## Bacteroides thetaiotaomicron ATP-dependent DNA helicase recG (BT_4530)

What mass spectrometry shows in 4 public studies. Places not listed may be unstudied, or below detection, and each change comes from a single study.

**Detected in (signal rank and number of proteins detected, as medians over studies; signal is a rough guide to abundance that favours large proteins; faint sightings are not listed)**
  cultured cells — rank 980 of 2000 (3 studies, 870 to 1000)
  cultured cells (Bacteroides thetaiotaomicron with Agathobacter rectalis) — rank 1000 of 2000 (1 study)

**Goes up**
  Bacteroides thetaiotaomicron VPI-5482 cultures in minimal medium | egg-white protein vs glucose as sole carbon source | 2.2× (n=3)
  Bacteroides thetaiotaomicron VPI-5482 cultures in minimal medium | mucin vs glucose as sole carbon source | 2.1× (n=3)
  Bacteroides thetaiotaomicron VPI-5482 cultures in minimal medium | soy protein vs glucose as sole carbon source | 2.1× (n=3)